Proteins of barramundi (Lates calcarifer) intestine after 12 weeks on commercial diet A (1 to 236 of 4732)

Intestinal tissue was sampled from farmed barramundi fed a commercial feed for 12 weeks, and its proteins were measured by label-free data-independent acquisition mass spectrometry. Whole intestine includes the absorptive epithelium, smooth muscle and blood, so the profile mixes these cell types.

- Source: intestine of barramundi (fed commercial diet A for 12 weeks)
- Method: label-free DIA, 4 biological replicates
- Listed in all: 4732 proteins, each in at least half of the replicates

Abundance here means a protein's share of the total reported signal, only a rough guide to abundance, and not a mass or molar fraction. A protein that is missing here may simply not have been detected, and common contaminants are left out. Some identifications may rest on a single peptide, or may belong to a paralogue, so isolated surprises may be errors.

rank,gene or accession,protein,amount (ppm)
1,A0A4W6CTX4,Beta-actin,42000
2,actb2,Beta-actin,27000
3,HBE1,"Hemoglobin, beta adult 1",24000
4,LOC108891483,"Actin alpha 2, smooth muscle",18000
5,LOC108902976,Globin domain-containing protein,15000
6,LOC108898480,Peptidase S1 domain-containing protein,11000
7,A0A4W6E3Y3,Peptidyl-prolyl cis-trans isomerase (PPIase) (EC 5.2.1.8),11000
8,A0A4W6C2G1,Globin domain-containing protein,11000
9,lgals2b,Galectin,7900
10,ATP5F1A,ATP synthase subunit alpha,7300
11,PER2,Serotransferrin,6700
12,LOC108891178,C1q domain-containing protein,6500
13,GAPDH,Glyceraldehyde-3-phosphate dehydrogenase (EC 1.2.1.12),6200
14,ALDOB,Fructose-bisphosphate aldolase (EC 4.1.2.13),5500
15,pfn2b,Profilin,5300
16,apoa1b,Apolipoprotein A-Ib,4900
17,A0A4W6EPI8,Ig-like domain-containing protein,4900
18,PRDX1,Peroxiredoxin-1 (EC 1.11.1.24),4600
19,tubb2b,Tubulin beta chain,4500
20,A0A4W6CPN9,Alpha-2-macroglobulin-like,4500
21,LDHB,L-lactate dehydrogenase (EC 1.1.1.27),4400
22,A0A4W6DWZ6,Filamin A,4400
23,glud1b,glutamate dehydrogenase,4400
24,CKB,creatine kinase (EC 2.7.3.2),4400
25,TUBA4A,Tubulin alpha chain,4200
26,fabp2,"Fatty acid binding protein 2, intestinal (Fatty acid-binding protein 2a)",4200
27,EZR,Ezrin (Cytovillin) (Villin-2) (p81),4200
28,LOC108873135,Tubulin alpha chain,4100
29,scinlb,Scinderin like b,4000
30,A0A4W6CNY0,"ADP/ATP translocase (ADP,ATP carrier protein)",4000
31,A0A4W6F1H8,Sodium/potassium-transporting ATPase subunit alpha,3800
32,CFL1,Cofilin 1,3800
33,A0A4W6EQC4,Ig-like domain-containing protein,3700
34,FABP1,"Fatty acid-binding protein, liver (L-FABP) (Liver-type fatty acid-binding protein)",3600
35,ATP5F1B,ATP synthase subunit beta (EC 7.1.2.2),3500
36,mao,Amine oxidase (EC 1.4.3.-),3400
37,HSPA5,Endoplasmic reticulum chaperone BIP,3300
38,GAPDHS,Glyceraldehyde-3-phosphate dehydrogenase (EC 1.2.1.12),3300
39,PDIA3,Protein disulfide-isomerase (EC 5.3.4.1),3100
40,COX2,Cytochrome c oxidase subunit 2,3000
41,P4HB,Protein disulfide-isomerase (EC 5.3.4.1),3000
42,LOC108898915,Elongation factor 1-alpha,2900
43,gsta.1,glutathione transferase (EC 2.5.1.18),2700
44,YWHAB,Tyrosine 3-monooxygenase/tryptophan 5-monooxygenase activation protein beta,2700
45,TPI1,Triosephosphate isomerase (EC 5.3.1.1),2700
46,MDH1,Malate dehydrogenase (EC 1.1.1.37),2600
47,PEPD,Xaa-Pro dipeptidase (EC 3.4.13.9) (Imidodipeptidase) (Peptidase D) (Proline dipeptidase),2600
48,ALDH9A1,"Aldehyde dehydrogenase 9 family, member A1a, tandem duplicate 1",2600
49,ACTN4,Alpha-actinin-4 (Non-muscle alpha-actinin 4),2600
50,TAGLN,Transgelin,2500
51,LOC108888429,Ig-like domain-containing protein,2500
52,LOC108897929,Enoyl reductase (ER) domain-containing protein,2500
53,XPNPEP1,"X-prolyl aminopeptidase (aminopeptidase P) 1, soluble",2500
54,PCK2,phosphoenolpyruvate carboxykinase (GTP) (EC 4.1.1.32),2400
55,A0A4W6D0W3,Tubulin/FtsZ GTPase domain-containing protein,2300
56,HSPA8,Heat shock protein 8,2300
57,MTTP,Microsomal triglyceride transfer protein,2300
58,LCP1,Lymphocyte cytosolic protein 1 (L-plastin),2300
59,ENO1,phosphopyruvate hydratase (EC 4.2.1.11) (2-phospho-D-glycerate hydro-lyase),2200
60,LTA4H,Leukotriene A4 hydrolase,2200
61,calm3a,EF-hand domain-containing protein,2200
62,A0A4W6G147,Serpin B6,2100
63,HADHA,enoyl-CoA hydratase (EC 4.2.1.17),2100
64,hpxb,Hemopexin,2100
65,ANXA5,Annexin,2100
66,LOC108903127,Acyl-CoA thioesterase 19,2000
67,GSN,Gelsolin (ADF) (Actin-depolymerizing factor),2000
68,A0A4W6CPS2,Alpha-2-macroglobulin bait region domain-containing protein,1900
69,OGDH,2-oxoglutarate dehydrogenase complex component E1,1900
70,LUM,Lumican,1900
71,SUCLG1,Succinate--CoA ligase,1900
72,A0A4W6BWP4,Cystatin fetuin-A-type domain-containing protein,1800
73,ANXA1,Annexin,1800
74,AHCY,Adenosylhomocysteinase,1800
75,ACSL5,Arachidonate--CoA ligase (EC 6.2.1.15) (EC 6.2.1.3),1800
76,ABAT,"4-aminobutyrate aminotransferase, mitochondrial",1800
77,HEXB,Beta-hexosaminidase (EC 3.2.1.52),1700
78,NDRG1,N-myc downstream regulated 1a,1700
79,A0A4W6FNL2,Ig-like domain-containing protein,1700
80,SOD1,Superoxide dismutase,1700
81,CNN1,Calponin,1700
82,ALDOC,Fructose-bisphosphate aldolase (EC 4.1.2.13),1600
83,ALDH2,"Aldehyde dehydrogenase, mitochondrial (EC 1.2.1.3) (ALDH class 2) (ALDH-E2)",1600
84,LOC108885766,Hyaluronan binding protein 2,1600
85,CORO1A,Coronin,1600
86,beta2M,Beta2-microglobulin,1600
87,pfn1,Profilin,1600
88,NHERF1,Na(+)/H(+) exchange regulatory cofactor NHE-RF,1600
89,ANXA2,Annexin,1600
90,A0A4W6FC31,S100 calcium binding protein U,1600
91,RPLP1,Large ribosomal subunit protein P1 (60S acidic ribosomal protein P1),1600
92,LOC108900401,Glutathione S-transferase rho,1600
93,R4MXE6,Fatty acid-binding protein 2b,1500
94,A0A4W6C338,Zgc:152830,1500
95,CAP1,Adenylyl cyclase-associated protein,1500
96,LOC108875071,Plastin 1,1500
97,RPS8,40S ribosomal protein S8,1400
98,GOT2,Aspartate aminotransferase (EC 2.6.1.1),1400
99,SERPINB1,"Serpin peptidase inhibitor, clade B (ovalbumin), member 1",1400
100,FGB,Fibrinogen beta chain,1400
101,IDE,Insulin-degrading enzyme,1400
102,A0A4W6CD33,C-type lectin domain containing 1,1400
103,RBP2,"Retinol binding protein 2a, cellular",1400
104,CAPN11,"Calpain 1, (mu/I) large subunit a",1400
105,VCP,Transitional endoplasmic reticulum ATPase (EC 3.6.4.6) (Valosin-containing protein),1400
106,ARF5,ADP-ribosylation factor,1400
107,apoa2,Apolipoprotein,1400
108,ALDOA,Fructose-bisphosphate aldolase (EC 4.1.2.13),1400
109,A0A4W6FQ01,VWFA domain-containing protein,1400
110,A0A977SMA2,MHC class I antigen,1300
111,A0A4W6DWA0,Uncharacterized protein,1300
112,A0A4W6CE76,Phosphoglycerate mutase (EC 5.4.2.11) (EC 5.4.2.4),1300
113,A0A4W6D285,Amine oxidase (EC 1.4.3.-),1300
114,ALDH5A1,Succinate-semialdehyde dehydrogenase (EC 1.2.1.24),1300
115,RPL18,Ribosomal protein L18,1300
116,GNAI2,Guanine nucleotide-binding protein G(i) subunit alpha-2 (Adenylate cyclase-inhibiting G alpha protein),1300
117,SLC15A1,Solute carrier family 15 member 1b,1200
118,ATP1B1,Sodium/potassium-transporting ATPase subunit beta,1200
119,PRDX3,"Thioredoxin-dependent peroxide reductase, mitochondrial (EC 1.11.1.24) (Thioredoxin-dependent peroxiredoxin 3)",1200
120,EEF2,Tr-type G domain-containing protein,1200
121,GANAB,Glucosidase II alpha subunit,1200
122,CS,Citrate synthase,1200
123,CNDP2,Cytosolic non-specific dipeptidase (EC 3.4.13.18) (CNDP dipeptidase 2) (Threonyl dipeptidase),1200
124,GDI2,Rab GDP dissociation inhibitor,1200
125,LOC108895691,"Glutamate dehydrogenase 1, mitochondrial (EC 1.4.1.3)",1200
126,ces2b,Carboxylic ester hydrolase (EC 3.1.1.-),1200
127,HADHB,"Trifunctional enzyme subunit beta, mitochondrial (EC 2.3.1.155) (EC 2.3.1.16) (TP-beta)",1200
128,ACADM,"Medium-chain specific acyl-CoA dehydrogenase, mitochondrial (EC 1.3.8.7)",1200
129,NPEPL1,Aminopeptidase like 1,1200
130,HSP90B1,Endoplasmin (Heat shock protein 90 kDa beta member 1),1200
131,LOC108898284,Serpin B6,1200
132,TKTL2,Transketolase (EC 2.2.1.1),1200
133,AMT,Aminomethyltransferase (EC 2.1.2.10) (Glycine cleavage system T protein),1100
134,RPL19,Ribosomal protein L19,1100
135,A0A4W6C183,LIM zinc-binding domain-containing protein,1100
136,EIF3A,Eukaryotic translation initiation factor 3 subunit A (eIF3a) (Eukaryotic translation initiation factor 3 subunit 10) (eIF-3-theta),1100
137,SDR16C5,Short chain dehydrogenase/reductase family 16C member 5,1100
138,AGMAT,Agmatine ureohydrolase (agmatinase),1100
139,A0A4W6C6X4,Tubulin beta chain,1100
140,CLTCL1,Clathrin heavy chain,1100
141,CTSD,Cathepsin D (EC 3.4.23.5),1100
142,RACK1,Small ribosomal subunit protein RACK1,1100
143,SH3BGRL,SH3 domain-binding glutamic acid-rich-like protein,1100
144,A0A4W6DGW5,glutathione transferase (EC 2.5.1.18),1100
145,SLC25A3,"Solute carrier family 25 member 3 (Phosphate carrier protein, mitochondrial) (Phosphate transport protein)",1100
146,A0A4W6EIU1,"Complement component c3b, tandem duplicate 2",1100
147,RPL13,60S ribosomal protein L13,1100
148,clic5a,Chloride intracellular channel protein,1100
149,A0A4W6FPN5,Alpha-2-HS-glycoprotein 2,1100
150,ANXA4,Annexin,1100
151,RPL18A,Large ribosomal subunit protein eL20 (60S ribosomal protein L18a),1100
152,LOC108873096,Glycerol-3-phosphate dehydrogenase,1100
153,CAPZA2,F-actin-capping protein subunit alpha,1000
154,RPS14,Small ribosomal subunit protein uS11 (40S ribosomal protein S14),1000
155,TRAP1,TNF receptor-associated protein 1,1000
156,RAB10,Ras-related protein Rab-10,1000
157,A0A4W6FTI7,Eukaryotic translation initiation factor 5A (eIF-5A),1000
158,actr3,Actin related protein 3,1000
159,PKM,Pyruvate kinase (EC 2.7.1.40),1000
160,A0A4W6CA24,GH84 domain-containing protein,1000
161,LOC108889145,DNA-(apurinic or apyrimidinic site) lyase (EC 4.2.99.18) (40S ribosomal protein S3),1000
162,ME1,Malic enzyme,1000
163,A0A4W6G3Q6,"Aldo-keto reductase family 1, member B1 (aldose reductase), tandem duplicate 1",1000
164,GPI,Glucose-6-phosphate isomerase (EC 5.3.1.9),1000
165,A0A4W6ERJ2,Fibrinogen gamma chain,1000
166,LOC108897930,Enoyl reductase (ER) domain-containing protein,1000
167,ENO3,Beta-enolase (EC 4.2.1.11) (2-phospho-D-glycerate hydro-lyase),1000
168,DNPEP,Aspartyl aminopeptidase (EC 3.4.11.21),980
169,CASP6,Caspase-6 (EC 3.4.22.59),980
170,RPL7,Large ribosomal subunit protein uL30 (60S ribosomal protein L7),980
171,SELENBP1,Methanethiol oxidase (MTO) (EC 1.8.3.4) (Selenium-binding protein 1),960
172,RTEL1,Large ribosomal subunit protein eL22 (60S ribosomal protein L22),960
173,PGK2,Phosphoglycerate kinase (EC 2.7.2.3),960
174,RGN,Regucalcin (EC 3.1.1.17) (Gluconolactonase),950
175,RPL6,Large ribosomal subunit protein eL6 (60S ribosomal protein L6),940
176,RAB1B,Ras-related protein Rab-1A,940
177,RPS7,40S ribosomal protein S7,930
178,ARHGDIA,Rho GDP-dissociation inhibitor 1 (Rho-GDI alpha),930
179,gstt1a,glutathione transferase (EC 2.5.1.18),920
180,efcab7,Phosphoglucomutase-1 (EC 5.4.2.2) (Glucose phosphomutase 1),920
181,MSN,Moesin (Membrane-organizing extension spike protein),910
182,RPSA2,Small ribosomal subunit protein uS2,910
183,IDH2,isocitrate dehydrogenase (NADP(+)) (EC 1.1.1.42) (NADP(+)-specific ICDH) (Oxalosuccinate decarboxylase),910
184,lgals2a,Galectin,910
185,RPL8,Large ribosomal subunit protein uL2 (60S ribosomal protein L8),900
186,SLC3A2,Solute carrier family 3 member 2a,890
187,CARS1,"Cysteine--tRNA ligase, cytoplasmic (EC 6.1.1.16) (Cysteinyl-tRNA synthetase)",880
188,ACTR2,Actin related protein 2,880
189,RPL31,Large ribosomal subunit protein eL31 (60S ribosomal protein L31),880
190,A0A4W6EGV8,"Malate dehydrogenase, mitochondrial (EC 1.1.1.37)",870
191,atp5l,ATP synthase subunit,870
192,RPL11,Large ribosomal subunit protein uL5 (60S ribosomal protein L11),870
193,HSP90AA1,Heat shock protein HSP 90-alpha,870
194,CKMT1A,"Creatine kinase U-type, mitochondrial (EC 2.7.3.2) (Acidic-type mitochondrial creatine kinase) (Ubiquitous mitochondrial creatine kinase)",870
195,H2BK1,Histone H2B,860
196,calr3a,Calreticulin,860
197,RPS4X,40S ribosomal protein S4,860
198,GOT1,Aspartate aminotransferase (EC 2.6.1.1),860
199,EIF4A2,Eukaryotic initiation factor 4A-II (EC 3.6.4.13) (ATP-dependent RNA helicase eIF4A-2),850
200,prdx6,Peroxiredoxin-6,850
201,LOC108879399,Clathrin heavy chain,850
202,LOC108875665,Peroxiredoxin-1 (EC 1.11.1.24),850
203,rps27a,Ubiquitin-ribosomal protein eS31 fusion protein,840
204,ME3,Malic enzyme,840
205,ACOX3,Acyl-coenzyme A oxidase,840
206,RAN,GTP-binding nuclear protein Ran,830
207,TLN1,Talin 1,830
208,BLMH,Bleomycin hydrolase (EC 3.4.22.40),830
209,ACO2,"Aconitate hydratase, mitochondrial (Aconitase) (EC 4.2.1.3)",830
210,IDH1,Isocitrate dehydrogenase,830
211,A0A4W6DJI1,Myosin VIIBa,830
212,LOC108892780,Uncharacterized protein LOC108892780,820
213,A0A4W6DZQ8,Sulfotransferase (EC 2.8.2.-),820
214,A0A4W6BI49,Ig-like domain-containing protein,820
215,MFAP4,Microfibril associated protein 4,820
216,PPIB,Peptidyl-prolyl cis-trans isomerase (PPIase) (EC 5.2.1.8),820
217,RPS6,40S ribosomal protein S6,820
218,MELTF,Serotransferrin,810
219,LOC108884292,Phosphoglycerate mutase (EC 5.4.2.11) (EC 5.4.2.4),810
220,LOC108903140,Prolyl endopeptidase (EC 3.4.21.-),810
221,si,P-type domain-containing protein,810
222,LOC108875858,Lysozyme g (EC 3.2.1.17),810
223,RPLP0,60S acidic ribosomal protein P0,790
224,ACAA2,Acetyl-CoA acyltransferase 2,780
225,A0A4W6EMK6,Ig-like domain-containing protein,780
226,LOC108882334,Ig-like domain-containing protein,770
227,FHL1,Four and a half LIM domains 1a,770
228,LOC108876810,Nucleoside diphosphate kinase (EC 2.7.4.6),760
229,ETF1,Eukaryotic peptide chain release factor subunit 1,760
230,fetub,Cystatin fetuin-B-type domain-containing protein,760
231,ACSL1,Long-chain-fatty-acid--CoA ligase (EC 6.2.1.3),750
232,RPS9,Small ribosomal subunit protein uS4 (40S ribosomal protein S9),740
233,SLC34A2,Sodium-dependent phosphate transport protein 2B,730
234,HSP90AB1,"Heat shock protein 90, alpha (cytosolic), class B member 1",730
235,VAT1,Vesicle amine transport 1,730
236,A0A4W6DX62,Uncharacterized protein,730

Cytoskeletal proteins dominate, among them beta-actins, smooth-muscle actin, filamin A, ezrin and transgelin, which reflect the brush border and the gut wall muscle. Intestinal fatty acid-binding protein (fabp2), liver-type FABP and apolipoprotein A-I point to dietary lipid uptake and lipoprotein assembly by enterocytes.